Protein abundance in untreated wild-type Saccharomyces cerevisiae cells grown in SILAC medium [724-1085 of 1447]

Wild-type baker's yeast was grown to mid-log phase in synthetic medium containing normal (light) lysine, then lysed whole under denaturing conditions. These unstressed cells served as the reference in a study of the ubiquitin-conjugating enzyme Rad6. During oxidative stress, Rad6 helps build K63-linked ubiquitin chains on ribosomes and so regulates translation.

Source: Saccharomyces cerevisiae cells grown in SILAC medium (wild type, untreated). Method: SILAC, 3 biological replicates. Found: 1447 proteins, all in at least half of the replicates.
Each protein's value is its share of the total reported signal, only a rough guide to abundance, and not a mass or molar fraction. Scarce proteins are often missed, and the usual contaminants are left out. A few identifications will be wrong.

| Rank | Symbol | Protein id | Description | Abundance (ppm) |
| --- | --- | --- | --- | --- |
| 724 | YKE2 | P52553 | Prefoldin subunit 6 | 80 |
| 725 | RPN6 | Q12377 | 26S proteasome regulatory subunit RPN6 | 80 |
| 726 | PCS60 | P38137 | Oxalate--CoA ligase | 80 |
| 727 | SUI2 | P20459 | Eukaryotic translation initiation factor 2 subunit alpha | 80 |
| 728 | PUB1 | P32588 | Nuclear and cytoplasmic polyadenylated RNA-binding protein PUB1 | 80 |
| 729 | PTC2 | P39966 | Protein phosphatase 2C homolog 2 | 80 |
| 730 | ECM33 | P38248 | Cell wall protein ECM33 | 79 |
| 731 | YKT6 | P36015 | Synaptobrevin homolog YKT6 | 79 |
| 732 | HEL2 | Q05580 | E3 ubiquitin-protein ligase HEL2 | 79 |
| 733 | PNO1 | Q99216 | Pre-rRNA-processing protein PNO1 | 78 |
| 734 | GSP2 | P32836 | GTP-binding nuclear protein GSP2/CNR2 | 78 |
| 735 | YGR130C | P53278 | Uncharacterized protein YGR130C | 77 |
| 736 | SNU13 | P39990 | 13 kDa ribonucleoprotein-associated protein | 76 |
| 737 | CDC53 | Q12018 | Cell division control protein 53 | 76 |
| 738 | PGM2 | P37012 | Phosphoglucomutase 2 | 75 |
| 739 | SNF1 | P06782 | Carbon catabolite-derepressing protein kinase | 75 |
| 740 | SEC23 | P15303 | Protein transport protein SEC23 | 75 |
| 741 | CAP1 | P28495 | F-actin-capping protein subunit alpha | 75 |
| 742 | ARG8 | P18544 | Acetylornithine aminotransferase, mitochondrial | 75 |
| 743 | PAN5 | P38787 | 2-dehydropantoate 2-reductase | 75 |
| 744 | TOM5 | P80967 | Mitochondrial import receptor subunit TOM5 | 74 |
| 745 | RPB10 | P22139 | DNA-directed RNA polymerases I, II, and III subunit RPABC5 | 74 |
| 746 | UFD1 | P53044 | Ubiquitin fusion degradation protein 1 | 74 |
| 747 | ERG12 | P07277 | Mevalonate kinase | 73 |
| 748 | TRM1 | P15565 | tRNA (guanine(26)-N(2))-dimethyltransferase, mitochondrial | 73 |
| 749 | POL30 | P15873 | Proliferating cell nuclear antigen | 73 |
| 750 | PRO3 | P32263 | Pyrroline-5-carboxylate reductase | 73 |
| 751 | URA6 | P15700 | Uridylate kinase | 72 |
| 752 | PSP2 | P50109 | Protein PSP2 | 72 |
| 753 | TOM22 | P49334 | Mitochondrial import receptor subunit TOM22 | 71 |
| 754 | SPT6 | P23615 | Transcription elongation factor SPT6 | 71 |
| 755 | PUP1 | P25043 | Proteasome subunit beta type-2 | 71 |
| 756 | NOP6 | Q07623 | Nucleolar protein 6 | 71 |
| 757 | GSF2 | Q04697 | Glucose-signaling factor 2 | 71 |
| 758 | SCJ1 | P25303 | DnaJ-related protein SCJ1 | 70 |
| 759 | HHO1 | P53551 | Histone H1 | 70 |
| 760 | NOT3 | P06102 | General negative regulator of transcription subunit 3 | 70 |
| 761 | PBP4 | Q07362 | Protein PBP4 | 70 |
| 762 | CBR1 | P38626 | NADH-cytochrome b5 reductase 1 | 69 |
| 763 | TRX3 | P25372 | Thioredoxin-3, mitochondrial | 69 |
| 764 | ATP18 | P81450 | ATP synthase subunit J, mitochondrial | 69 |
| 765 | HCH1 | P53834 | Hsp90 co-chaperone HCH1 | 68 |
| 766 | LHP1 | P33399 | La protein homolog | 68 |
| 767 | RPN5 | Q12250 | 26S proteasome regulatory subunit RPN5 | 68 |
| 768 | LSB3 | P43603 | LAS seventeen-binding protein 3 | 68 |
| 769 | GLO2 | Q05584 | Hydroxyacylglutathione hydrolase, cytoplasmic isozyme | 68 |
| 770 | GCN1 | P33892 | eIF-2-alpha kinase activator GCN1 | 68 |
| 771 | TFS1 | P14306 | Carboxypeptidase Y inhibitor | 67 |
| 772 | CSR1 | Q06705 | Phosphatidylinositol transfer protein CSR1 | 67 |
| 773 | ISW1 | P38144 | ISWI chromatin-remodeling complex ATPase ISW1 | 67 |
| 774 | RFA1 | P22336 | Replication factor A protein 1 | 67 |
| 775 | RAD23 | P32628 | UV excision repair protein RAD23 | 67 |
| 776 | SPA2 | P23201 | Protein SPA2 | 67 |
| 777 | DPL1 | Q05567 | Sphingosine-1-phosphate lyase | 66 |
| 778 | RBG1 | P39729 | Ribosome-interacting GTPase 1 | 66 |
| 779 | BRX1 | Q08235 | Ribosome biogenesis protein BRX1 | 66 |
| 780 | ARC40 | P38328 | Actin-related protein 2/3 complex subunit 1 | 66 |
| 781 | CPA1 | P07258 | Carbamoyl phosphate synthase arginine-specific small chain | 65 |
| 782 | SCS2 | P40075 | Vesicle-associated membrane protein-associated protein SCS2 | 65 |
| 783 | CPP1 | P38216 | Lipid-anchored plasma membrane protein CPP1 | 65 |
| 784 | PAL1 | Q05518 | Protein PAL1 | 64 |
| 785 | NCE103 | P53615 | Carbonic anhydrase | 64 |
| 786 | YOP1 | Q12402 | Protein YOP1 | 64 |
| 787 | YER156C | P40093 | MYG1 protein YER156C | 64 |
| 788 | PRS4 | P38063 | Ribose-phosphate pyrophosphokinase 4 | 64 |
| 789 | GRX5 | Q02784 | Monothiol glutaredoxin-5, mitochondrial | 64 |
| 790 | RVS161 | P25343 | Reduced viability upon starvation protein 161 | 63 |
| 791 | CDC10 | P25342 | Cell division control protein 10 | 63 |
| 792 | MYO3 | P36006 | Myosin-3 | 63 |
| 793 | NTE1 | Q04958 | Lysophospholipase NTE1 | 63 |
| 794 | RFA3 | P26755 | Replication factor A protein 3 | 63 |
| 795 | YNL208W | P40159 | Uncharacterized protein YNL208W | 63 |
| 796 | DOT5 | P40553 | Peroxiredoxin DOT5 | 63 |
| 797 | PCM1 | P38628 | Phosphoacetylglucosamine mutase | 62 |
| 798 | EBP2 | P36049 | rRNA-processing protein EBP2 | 62 |
| 799 | PRS5 | Q12265 | Ribose-phosphate pyrophosphokinase 5 | 62 |
| 800 | ALD2 | P47771 | Aldehyde dehydrogenase [NAD(P)+] 1 | 62 |
| 801 | RPC10 | P40422 | DNA-directed RNA polymerases I, II, and III subunit RPABC4 | 62 |
| 802 | PBP1 | P53297 | PAB1-binding protein 1 | 61 |
| 803 | PRD1 | P25375 | Saccharolysin | 61 |
| 804 | ERG1 | P32476 | Squalene epoxidase ERG1 | 61 |
| 805 | SRM1 | P21827 | Guanine nucleotide exchange factor SRM1 | 61 |
| 806 | PRS2 | P38620 | Ribose-phosphate pyrophosphokinase 2 | 61 |
| 807 | YPD1 | Q07688 | Phosphorelay intermediate protein YPD1 | 61 |
| 808 | TAN1 | P53072 | tRNA acetyltransferase TAN1 | 61 |
| 809 | IRC24 | P40580 | Benzil reductase ((S)-benzoin forming) IRC24 | 61 |
| 810 | TIF35 | Q04067 | Eukaryotic translation initiation factor 3 subunit G | 61 |
| 811 | TIF6 | Q12522 | Eukaryotic translation initiation factor 6 | 60 |
| 812 | APE1 | P14904 | Vacuolar aminopeptidase 1 | 60 |
| 813 | HHT1 | P61830 | Histone H3 | 59 |
| 814 | MDJ1 | P35191 | DnaJ homolog 1, mitochondrial | 59 |
| 815 | SLC1 | P33333 | 1-acyl-sn-glycerol-3-phosphate acyltransferase | 59 |
| 816 | SAS10 | Q12136 | Something about silencing protein 10 | 59 |
| 817 | AIM45 | Q12480 | Probable electron transfer flavoprotein subunit alpha, mitochondrial | 58 |
| 818 | NNR2 | P36059 | ATP-dependent (S)-NAD(P)H-hydrate dehydratase | 58 |
| 819 | GET4 | Q12125 | Golgi to ER traffic protein 4 | 58 |
| 820 | CHD1 | P32657 | Chromo domain-containing protein 1 | 58 |
| 821 | UTP14 | Q04500 | U3 small nucleolar RNA-associated protein 14 | 57 |
| 822 | RPA49 | Q01080 | DNA-directed RNA polymerase I subunit RPA49 | 57 |
| 823 | ERG11 | P10614 | Lanosterol 14-alpha demethylase CYP51 | 56 |
| 824 | GCY1 | P14065 | Glycerol 2-dehydrogenase (NADP(+)) | 56 |
| 825 | YKR018C | P36114 | IML2-like protein YKR018C | 56 |
| 826 | SOD2 | P00447 | Superoxide dismutase [Mn], mitochondrial | 56 |
| 827 | BNA6 | P43619 | Nicotinate-nucleotide pyrophosphorylase [carboxylating] | 55 |
| 828 | TIF11 | P38912 | Eukaryotic translation initiation factor 1A | 55 |
| 829 | GAD1 | Q04792 | Glutamate decarboxylase | 54 |
| 830 | RBG2 | P53295 | Ribosome-interacting GTPase 2 | 54 |
| 831 | YPT31 | P38555 | GTP-binding protein YPT31/YPT8 | 53 |
| 832 | RIA1 | P53893 | Ribosome assembly protein 1 | 53 |
| 833 | GAL83 | Q04739 | SNF1 protein kinase subunit beta-3 | 53 |
| 834 | YPK1 | P12688 | Serine/threonine-protein kinase YPK1 | 53 |
| 835 | OM45 | P16547 | Mitochondrial outer membrane protein OM45 | 52 |
| 836 | NPT1 | P39683 | Nicotinate phosphoribosyltransferase | 52 |
| 837 | YER134C | P40081 | Putative magnesium-dependent phosphatase YER134C | 52 |
| 838 | GLO1 | P50107 | Glyoxalase I | 52 |
| 839 | IRC22 | P40006 | Increased recombination centers protein 22 | 51 |
| 840 | SDO1 | Q07953 | Ribosome maturation protein SDO1 | 51 |
| 841 | PAC10 | P48363 | Prefoldin subunit 3 | 51 |
| 842 | BUR6 | P40096 | Negative cofactor 2 complex subunit alpha | 51 |
| 843 | CCP1 | P00431 | Cytochrome c peroxidase, mitochondrial | 51 |
| 844 | MET22 | P32179 | 3'(2'),5'-bisphosphate nucleotidase | 51 |
| 845 | LCB1 | P25045 | Serine palmitoyltransferase 1 | 50 |
| 846 | GBP2 | P25555 | Serine/arginine (SR)-type shuttling mRNA binding protein GBP2 | 50 |
| 847 | CCS1 | P40202 | Superoxide dismutase 1 copper chaperone | 50 |
| 848 | SSA4 | P22202 | Heat shock protein SSA4 | 50 |
| 849 | HEK2 | P38199 | Heterogeneous nuclear rnp K-like protein 2 | 50 |
| 850 | CCA1 | P21269 | CCA tRNA nucleotidyltransferase, mitochondrial | 49 |
| 851 | DBP3 | P20447 | ATP-dependent RNA helicase DBP3 | 49 |
| 852 | KRE33 | P53914 | RNA cytidine acetyltransferase | 49 |
| 853 | MCK1 | P21965 | Protein kinase MCK1 | 49 |
| 854 | HEM1 | P09950 | 5-aminolevulinate synthase, mitochondrial | 49 |
| 855 | NOP13 | P53883 | Nucleolar protein 13 | 49 |
| 856 | RIP1 | P08067 | Cytochrome b-c1 complex subunit Rieske, mitochondrial | 48 |
| 857 | CBF1 | P17106 | Centromere-binding protein 1 | 48 |
| 858 | UTP8 | P53276 | U3 small nucleolar RNA-associated protein 8 | 48 |
| 859 | RPL14B | P38754 | Large ribosomal subunit protein eL14B | 48 |
| 860 | TCB1 | Q12466 | Tricalbin-1 | 48 |
| 861 | EDC3 | P39998 | Enhancer of mRNA-decapping protein 3 | 47 |
| 862 | YBL036C | P38197 | Pyridoxal phosphate homeostasis protein | 47 |
| 863 | ELP3 | Q02908 | Elongator complex protein 3 | 47 |
| 864 | VRP1 | P37370 | Verprolin | 47 |
| 865 | NCB2 | Q92317 | Negative cofactor 2 complex subunit beta | 47 |
| 866 | SDH8 | P38345 | Succinate dehydrogenase assembly factor 4, mitochondrial | 46 |
| 867 | VMA6 | P32366 | V-type proton ATPase subunit d | 46 |
| 868 | RPN9 | Q04062 | 26S proteasome regulatory subunit RPN9 | 46 |
| 869 | MAE1 | P36013 | NAD-dependent malic enzyme, mitochondrial | 46 |
| 870 | STO1 | P34160 | Nuclear cap-binding protein complex subunit 1 | 46 |
| 871 | YJL068C | P40363 | S-formylglutathione hydrolase | 46 |
| 872 | HRI1 | Q05905 | Protein HRI1 | 46 |
| 873 | SMI1 | P32566 | Cell wall assembly regulator SMI1 | 45 |
| 874 | YMR31 | P19955 | Alpha-ketoglutarate dehydrogenase subunit 4, mitochondrial | 45 |
| 875 | RMD9 | P53140 | RNA-binding protein RMD9, mitochondrial | 45 |
| 876 | RIB5 | P38145 | Riboflavin synthase | 45 |
| 877 | RSC8 | P43609 | Chromatin structure-remodeling complex protein RSC8 | 45 |
| 878 | NUP1 | P20676 | Nucleoporin NUP1 | 45 |
| 879 | RKI1 | Q12189 | Ribose-5-phosphate isomerase | 45 |
| 880 | PIM1 | P36775 | Lon protease homolog, mitochondrial | 45 |
| 881 | HPA3 | P39979 | D-amino-acid N-acetyltransferase HPA3 | 45 |
| 882 | COY1 | P34237 | Protein CASP | 45 |
| 883 | NUP145 | P49687 | Nucleoporin NUP145 | 44 |
| 884 | DID2 | P69771 | Vacuolar protein-sorting-associated protein 46 | 44 |
| 885 | YPR172W | Q06608 | Pyridoxamine 5'-phosphate oxidase homolog | 44 |
| 886 | PFD1 | P46988 | Prefoldin subunit 1 | 44 |
| 887 | PWP1 | P21304 | Periodic tryptophan protein 1 | 44 |
| 888 | NSA2 | P40078 | Ribosome biogenesis protein NSA2 | 43 |
| 889 | RPN13 | O13563 | 26S proteasome regulatory subunit RPN13 | 43 |
| 890 | SSP120 | P39931 | Protein SSP120 | 43 |
| 891 | RCK2 | P38623 | Serine/threonine-protein kinase RCK2 | 43 |
| 892 | HEM15 | P16622 | Ferrochelatase, mitochondrial | 43 |
| 893 | TAF10 | Q12030 | SAGA complex/transcription factor TFIID complex subunit TAF10 | 43 |
| 894 | SNO1 | Q03144 | Pyridoxal 5'-phosphate synthase subunit SNO1 | 43 |
| 895 | CWH41 | P53008 | Mannosyl-oligosaccharide glucosidase | 43 |
| 896 | NOP16 | P40007 | Nucleolar protein 16 | 42 |
| 897 | INP53 | Q12271 | Polyphosphatidylinositol phosphatase INP53 | 42 |
| 898 | UBA2 | P52488 | Ubiquitin-activating enzyme E1-like | 42 |
| 899 | ELO3 | P40319 | Fatty acid elongase 3 | 42 |
| 900 | RIB4 | P50861 | 6,7-dimethyl-8-ribityllumazine synthase | 42 |
| 901 | BRO1 | P48582 | Vacuolar-sorting protein BRO1 | 42 |
| 902 | YUH1 | P35127 | Ubiquitin carboxyl-terminal hydrolase YUH1 | 42 |
| 903 | GPX2 | P38143 | Glutathione peroxidase-like peroxiredoxin 2 | 42 |
| 904 | NOC2 | P39744 | Nucleolar complex protein 2 | 42 |
| 905 | SRP72 | P38688 | Signal recognition particle subunit SRP72 | 41 |
| 906 | SEC62 | P21825 | Translocation protein SEC62 | 41 |
| 907 | ACH1 | P32316 | Acetyl-CoA hydrolase | 41 |
| 908 | RPO26 | P20435 | DNA-directed RNA polymerases I, II, and III subunit RPABC2 | 41 |
| 909 | TOP2 | P06786 | DNA topoisomerase 2 | 41 |
| 910 | RPN3 | P40016 | 26S proteasome regulatory subunit RPN3 | 41 |
| 911 | YBR056W | P38081 | Uncharacterized glycosyl hydrolase YBR056W | 41 |
| 912 | BNA3 | P47039 | Probable kynurenine--oxoglutarate transaminase BNA3 | 41 |
| 913 | RTT102 | P53330 | Regulator of Ty1 transposition protein 102 | 41 |
| 914 | PBI2 | P0CT04 | Protease B inhibitor 2 | 41 |
| 915 | YOL057W | Q08225 | Probable dipeptidyl peptidase 3 | 41 |
| 916 | SEC4 | P07560 | Ras-related protein SEC4 | 41 |
| 917 | YDR391C | Q04170 | Uncharacterized protein YDR391C | 40 |
| 918 | TPA1 | P40032 | Prolyl 3,4-dihydroxylase TPA1 | 40 |
| 919 | MTR4 | P47047 | ATP-dependent RNA helicase DOB1 | 40 |
| 920 | GCG1 | P32656 | Glutathione-specific gamma-glutamylcyclotransferase | 40 |
| 921 | BMS1 | Q08965 | Ribosome biogenesis protein BMS1 | 40 |
| 922 | GPT2 | P36148 | Glycerol-3-phosphate O-acyltransferase 2 | 40 |
| 923 | CSE1 | P33307 | Importin alpha re-exporter | 40 |
| 924 | VMA7 | P39111 | V-type proton ATPase subunit F | 40 |
| 925 | YVH1 | Q02256 | Tyrosine-protein phosphatase YVH1 | 39 |
| 926 | FES1 | P38260 | Hsp70 nucleotide exchange factor FES1 | 39 |
| 927 | ACP1 | P32463 | Acyl carrier protein, mitochondrial | 39 |
| 928 | VTC2 | P43585 | Vacuolar transporter chaperone complex subunit 2 | 39 |
| 929 | RPB5 | P20434 | DNA-directed RNA polymerases I, II, and III subunit RPABC1 | 39 |
| 930 | SSA3 | P09435 | Heat shock protein SSA3 | 39 |
| 931 | PRE4 | P30657 | Proteasome subunit beta type-7 | 39 |
| 932 | PTC3 | P34221 | Protein phosphatase 2C homolog 3 | 39 |
| 933 | AIM29 | P36154 | Altered inheritance rate of mitochondria protein 29 | 39 |
| 934 | PRE7 | P23724 | Proteasome subunit beta type-6 | 39 |
| 935 | NFS1 | P25374 | Cysteine desulfurase, mitochondrial | 39 |
| 936 | YTM1 | Q12024 | Ribosome biogenesis protein YTM1 | 39 |
| 937 | ARP5 | P53946 | Actin-related protein 5 | 39 |
| 938 | TAF14 | P35189 | Transcription initiation factor TFIID subunit 14 | 39 |
| 939 | RTT103 | Q05543 | Regulator of Ty1 transposition protein 103 | 38 |
| 940 | IMP4 | P53941 | U3 small nucleolar ribonucleoprotein protein IMP4 | 38 |
| 941 | SLT2 | Q00772 | Mitogen-activated protein kinase SLT2/MPK1 | 38 |
| 942 | TRP4 | P07285 | Anthranilate phosphoribosyltransferase | 38 |
| 943 | BFR2 | Q06631 | Protein BFR2 | 38 |
| 944 | SSD1 | P24276 | Protein SSD1 | 38 |
| 945 | CDC39 | P25655 | General negative regulator of transcription subunit 1 | 38 |
| 946 | SDS24 | P38314 | Protein SDS24 | 37 |
| 947 | CIT2 | P08679 | Citrate synthase, peroxisomal | 37 |
| 948 | YIR035C | P40579 | Uncharacterized oxidoreductase YIR035C | 37 |
| 949 | RSR1 | P13856 | Ras-related protein RSR1 | 37 |
| 950 | LPD1 | P09624 | Dihydrolipoyl dehydrogenase, mitochondrial | 37 |
| 951 | MSS116 | P15424 | ATP-dependent RNA helicase MSS116, mitochondrial | 37 |
| 952 | SEC72 | P39742 | Translocation protein SEC72 | 37 |
| 953 | YIL108W | P40483 | Putative zinc metalloproteinase YIL108W | 37 |
| 954 | SIS2 | P36024 | Phosphopantothenoylcysteine decarboxylase subunit SIS2 | 37 |
| 955 | SDA1 | P53313 | Protein SDA1 | 36 |
| 956 | CPR5 | P35176 | Peptidyl-prolyl cis-trans isomerase D | 36 |
| 957 | UBP14 | P38237 | Ubiquitin carboxyl-terminal hydrolase 14 | 36 |
| 958 | SER33 | P40510 | D-3-phosphoglycerate dehydrogenase 2 | 36 |
| 959 | YMR027W | Q04371 | Damage-control phosphatase YMR027W | 36 |
| 960 | ERP1 | Q05359 | Protein ERP1 | 36 |
| 961 | SAR1 | P20606 | Small COPII coat GTPase SAR1 | 36 |
| 962 | MCA1 | Q08601 | Metacaspase-1 | 36 |
| 963 | FKS1/GSC2 | P38631 | 1,3-beta-glucan synthase component FKS1 | 36 |
| 964 | TPM2 | P40414 | Tropomyosin-2 | 36 |
| 965 | YLR179C | Q06252 | Uncharacterized protein YLR179C | 35 |
| 966 | DYS1 | P38791 | Deoxyhypusine synthase | 35 |
| 967 | FAB1 | P34756 | 1-phosphatidylinositol 3-phosphate 5-kinase FAB1 | 35 |
| 968 | LOC1 | P43586 | 60S ribosomal subunit assembly/export protein LOC1 | 35 |
| 969 | HSL1 | P34244 | Probable serine/threonine-protein kinase HSL1 | 35 |
| 970 | KTR1 | P27810 | Alpha-1,2 mannosyltransferase KTR1 | 35 |
| 971 | ALT1 | P52893 | Alanine aminotransferase, mitochondrial | 35 |
| 972 | LAP2 | Q10740 | Leucine aminopeptidase 2 | 35 |
| 973 | RFC2 | P40348 | Replication factor C subunit 2 | 35 |
| 974 | RFS1 | P38234 | Protein RFS1 | 35 |
| 975 | PYC1 | P11154 | Pyruvate carboxylase 1 | 35 |
| 976 | PIN4 | P34217 | RNA-binding protein PIN4 | 35 |
| 977 | SLF1 | Q12034 | Protein SLF1 | 34 |
| 978 | URA8 | P38627 | CTP synthase 2 | 34 |
| 979 | MTC1 | P47018 | Maintenance of telomere capping protein 1 | 34 |
| 980 | EUG1 | P32474 | Protein disulfide-isomerase EUG1 | 34 |
| 981 | CMD1 | P06787 | Calmodulin | 34 |
| 982 | HEM2 | P05373 | Delta-aminolevulinic acid dehydratase | 34 |
| 983 | DRS1 | P32892 | ATP-dependent RNA helicase DRS1 | 34 |
| 984 | RPE1 | P46969 | Ribulose-phosphate 3-epimerase | 34 |
| 985 | PUP2 | P32379 | Proteasome subunit alpha type-5 | 34 |
| 986 | SHB17 | P36136 | Sedoheptulose 1,7-bisphosphatase | 34 |
| 987 | TIM50 | Q02776 | Mitochondrial import inner membrane translocase subunit TIM50 | 34 |
| 988 | QCR10 | P37299 | Cytochrome b-c1 complex subunit 10, mitochondrial | 34 |
| 989 | MDG1 | P53885 | Signal transduction protein MDG1 | 34 |
| 990 | LAC1 | P28496 | Ceramide synthase LAC1 | 33 |
| 991 | SEC16 | P48415 | COPII coat assembly protein SEC16 | 33 |
| 992 | ASF1 | P32447 | Histone chaperone ASF1 | 33 |
| 993 | NGR1 | P32831 | Negative growth regulatory protein NGR1 | 33 |
| 994 | SCD6 | P45978 | Protein SCD6 | 33 |
| 995 | YPR063C | Q12160 | Uncharacterized protein YPR063C | 33 |
| 996 | NOP15 | P53927 | Ribosome biogenesis protein 15 | 33 |
| 997 | TRM112 | P53738 | Multifunctional methyltransferase subunit TRM112 | 33 |
| 998 | EMG1 | Q06287 | Ribosomal RNA small subunit methyltransferase NEP1 | 33 |
| 999 | UTP15 | Q04305 | U3 small nucleolar RNA-associated protein 15 | 33 |
| 1000 | REH1 | Q06709 | Cytoplasmic 60S subunit biogenesis factor REH1 | 33 |
| 1001 | URA4 | P20051 | Dihydroorotase | 33 |
| 1002 | NAS6 | P50086 | Probable 26S proteasome regulatory subunit p28 | 32 |
| 1003 | MRD1 | Q06106 | Multiple RNA-binding domain-containing protein 1 | 32 |
| 1004 | UTP4 | Q06679 | U3 small nucleolar RNA-associated protein 4 | 32 |
| 1005 | YME1 | P32795 | Mitochondrial inner membrane i-AAA protease supercomplex subunit YME1 | 32 |
| 1006 | RPA12 | P32529 | DNA-directed RNA polymerase I subunit RPA12 | 32 |
| 1007 | NMD3 | P38861 | 60S ribosomal export protein NMD3 | 32 |
| 1008 | FPR2 | P32472 | Peptidyl-prolyl cis-trans isomerase FPR2 | 31 |
| 1009 | CDC11 | P32458 | Cell division control protein 11 | 31 |
| 1010 | LSM4 | P40070 | LSM complex subunit LSM4 | 31 |
| 1011 | YMC1 | P32331 | Mitochondrial glycine transporter YMC1 | 31 |
| 1012 | ERG8 | P24521 | Phosphomevalonate kinase | 31 |
| 1013 | UTP7 | P40055 | U3 small nucleolar RNA-associated protein 7 | 31 |
| 1014 | GAS5 | Q08193 | 1,3-beta-glucanosyltransferase GAS5 | 31 |
| 1015 | PHO13 | P19881 | 4-nitrophenylphosphatase | 31 |
| 1016 | NAB2 | P32505 | Nuclear polyadenylated RNA-binding protein NAB2 | 31 |
| 1017 | SEC26 | P41810 | Coatomer subunit beta | 31 |
| 1018 | CAP2 | P13517 | F-actin-capping protein subunit beta | 30 |
| 1019 | PRO1 | P32264 | Glutamate 5-kinase | 30 |
| 1020 | YPT6 | Q99260 | GTP-binding protein YPT6 | 30 |
| 1021 | RCN2 | Q12044 | Regulator of calcineurin 2 | 30 |
| 1022 | GGA1 | Q06336 | ADP-ribosylation factor-binding protein GGA1 | 30 |
| 1023 | AST1 | P35183 | Protein AST1 | 29 |
| 1024 | MRPL19 | P53875 | Large ribosomal subunit protein uL11m | 29 |
| 1025 | MRPL8 | P22353 | Large ribosomal subunit protein bL17m | 29 |
| 1026 | NHP6B | P11633 | Non-histone chromosomal protein 6B | 29 |
| 1027 | RHO3 | Q00245 | GTP-binding protein RHO3 | 29 |
| 1028 | APT1 | P49435 | Adenine phosphoribosyltransferase 1 | 29 |
| 1029 | TOP1 | P04786 | DNA topoisomerase 1 | 29 |
| 1030 | AIM41 | Q12032 | Altered inheritance of mitochondria protein 41, mitochondrial | 29 |
| 1031 | YGL039W | P53183 | Putative uncharacterized oxidoreductase YGL039W | 29 |
| 1032 | SSS1 | P35179 | Protein transport protein SSS1 | 29 |
| 1033 | RPC82 | P32349 | DNA-directed RNA polymerase III subunit RPC3 | 29 |
| 1034 | MCX1 | P38323 | ATP-dependent clpX-like chaperone, mitochondrial | 29 |
| 1035 | CEG1 | Q01159 | mRNA-capping enzyme subunit alpha | 29 |
| 1036 | JSN1 | P47135 | Protein JSN1 | 29 |
| 1037 | IST2 | P38250 | Increased sodium tolerance protein 2 | 28 |
| 1038 | MPP10 | P47083 | U3 small nucleolar RNA-associated protein MPP10 | 28 |
| 1039 | TMA20 | P89886 | Translation machinery-associated protein 20 | 28 |
| 1040 | MYO2 | P19524 | Myosin-2 | 28 |
| 1041 | TAF5 | P38129 | SAGA complex/transcription factor TFIID complex subunit TAF5 | 28 |
| 1042 | GPD2 | P41911 | Glycerol-3-phosphate dehydrogenase [NAD(+)] 2, mitochondrial | 28 |
| 1043 | PHO85 | P17157 | Cyclin-dependent protein kinase PHO85 | 28 |
| 1044 | SRP68 | P38687 | Signal recognition particle subunit SRP68 | 28 |
| 1045 | PRE2 | P30656 | Proteasome subunit beta type-5 | 28 |
| 1046 | YHR097C | P38809 | Uncharacterized protein YHR097C | 27 |
| 1047 | CST6 | P40535 | ATF/CREB activator 2 | 27 |
| 1048 | CDC28 | P00546 | Cyclin-dependent kinase 1 | 27 |
| 1049 | RBK1 | P25332 | Ribokinase | 27 |
| 1050 | MAK21 | Q12176 | Ribosome biogenesis protein MAK21 | 27 |
| 1051 | EHT1 | P38295 | Medium-chain fatty acid ethyl ester synthase/esterase 2 | 27 |
| 1052 | ERB1 | Q04660 | Ribosome biogenesis protein ERB1 | 27 |
| 1053 | SSB1 | P11484 | Ribosome-associated molecular chaperone SSB1 | 27 |
| 1054 | NOG2 | P53742 | Nucleolar GTP-binding protein 2 | 27 |
| 1055 | COX20 | Q04935 | Cytochrome c oxidase assembly protein COX20, mitochondrial | 27 |
| 1056 | KRI1 | P42846 | Protein KRI1 | 27 |
| 1057 | MNP1 | P53163 | Large ribosomal subunit protein bL12m | 27 |
| 1058 | ETT1 | Q08421 | Enhancer of translation termination 1 | 27 |
| 1059 | COX5A/COX5B | P00424 | Cytochrome c oxidase subunit 5A, mitochondrial | 26 |
| 1060 | YGL117W | P53133 | Uncharacterized protein YGL117W | 26 |
| 1061 | RPA34 | P47006 | DNA-directed RNA polymerase I subunit RPA34 | 26 |
| 1062 | SRP101 | P32916 | Signal recognition particle receptor subunit alpha homolog | 26 |
| 1063 | KRE2 | P27809 | Glycolipid 2-alpha-mannosyltransferase | 26 |
| 1064 | UGA2 | P38067 | Succinate-semialdehyde dehydrogenase [NADP(+)] | 26 |
| 1065 | ISN1 | Q99312 | IMP-specific 5'-nucleotidase 1 | 26 |
| 1066 | ERG9 | P29704 | Squalene synthase ERG9 | 26 |
| 1067 | MET13 | P53128 | Methylenetetrahydrofolate reductase 2 | 26 |
| 1068 | SDH1 | Q00711 | Succinate dehydrogenase [ubiquinone] flavoprotein subunit, mitochondrial | 26 |
| 1069 | AMS1 | P22855 | Alpha-mannosidase | 26 |
| 1070 | RDL2 | Q08742 | Thiosulfate sulfurtransferase RDL2, mitochondrial | 26 |
| 1071 | NAB3 | P38996 | Nuclear polyadenylated RNA-binding protein 3 | 25 |
| 1072 | RIX7 | Q07844 | Ribosome biogenesis ATPase RIX7 | 25 |
| 1073 | RPD3 | P32561 | Histone deacetylase RPD3 | 25 |
| 1074 | HAL5 | P38970 | Serine/threonine-protein kinase HAL5 | 25 |
| 1075 | IGO2 | Q9P305 | mRNA stability protein IGO2 | 25 |
| 1076 | COX6 | P00427 | Cytochrome c oxidase subunit 6, mitochondrial | 25 |
| 1077 | MPM1 | P40364 | Mitochondrial peculiar membrane protein 1 | 25 |
| 1078 | NUP116 | Q02630 | Nucleoporin NUP116/NSP116 | 25 |
| 1079 | YNL108C | P53929 | Uncharacterized protein YNL108C | 25 |
| 1080 | HBN1 | Q96VH4 | Putative nitroreductase HBN1 | 25 |
| 1081 | NSR1 | P27476 | Nuclear localization sequence-binding protein | 24 |
| 1082 | ATP19 | P81451 | ATP synthase subunit K, mitochondrial | 24 |
| 1083 | SHE3 | P38272 | SWI5-dependent HO expression protein 3 | 24 |
| 1084 | TAF6 | P53040 | SAGA complex/transcription factor TFIID complex subunit TAF6 | 24 |
| 1085 | UTH1 | P36135 | Probable secreted beta-glucosidase UTH1 | 24 |